C39H7.4 (MARVEL domain-containing protein), Caenorhabditis elegans [Q18550]

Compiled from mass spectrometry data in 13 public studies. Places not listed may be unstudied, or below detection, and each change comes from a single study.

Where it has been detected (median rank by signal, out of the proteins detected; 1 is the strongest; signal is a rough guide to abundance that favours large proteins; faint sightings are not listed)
  intestine; #1300 of 2100 (1 study)
  whole organism; #2200 of 4900 (3 studies, 970 to 3400)
  whole animal; #3500 of 5500 (2 studies, 2900 to 4100)
  whole body; #3400 of 5100 (3 studies, 2500 to 3500)

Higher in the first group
  adult day 10 vs adult day 5 — single whole adult Caenorhabditis elegans worms — 1.7× (n=10)
  day 15 vs day 1 of adulthood, wild type — whole adult C. elegans worms — 1.7× (n=4)
  adult day 12 vs adult day 2, both control RNAi — whole adult Caenorhabditis elegans worms fed E. coli HT115 — 2.3× (n=5)
  200 µg/mL silica nanoparticles vs water mock control — whole 4-day-old adult Caenorhabditis elegans EG1285 unc-47p::GFP GABAergic reporter worms — 2× (n=6)

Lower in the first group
  cisplatin (300 ug/ml, 6 h) vs untreated, in sek-1 mutants — 1-day-old adult Caenorhabditis elegans sek-1 mutant worms — 1.4× (n=4)

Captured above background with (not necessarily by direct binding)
  TurboID::PRG-1 pull-down vs TurboID::PIE-1 3'UTR control — TurboID proximity-labelling pull-downs from adult Caenorhabditis elegans — 3.2× (n=3)

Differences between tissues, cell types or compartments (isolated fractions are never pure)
  gonad vs intestine, single-worm tissue — Caenorhabditis elegans — quantified only in intestine, 1 worm (n=6)
  gonad vs intestine, tissue pooled from five worms — Caenorhabditis elegans — quantified only in intestine, 5 worms (n=4)
  gonad vs intestine — Caenorhabditis elegans — quantified only in intestine (n=3)